# Drosophila melanogaster fred Friend of echinoid, isoform H

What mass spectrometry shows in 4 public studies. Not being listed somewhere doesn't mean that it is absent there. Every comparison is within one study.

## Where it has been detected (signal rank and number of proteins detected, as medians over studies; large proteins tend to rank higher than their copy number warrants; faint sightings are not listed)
• male accessory gland: rank 780 of 1500 (1 study)
• head: rank 3900 of 5800 (2 studies, 3500 to 4200)
• prepupa: rank 4300 of 6900 (1 study)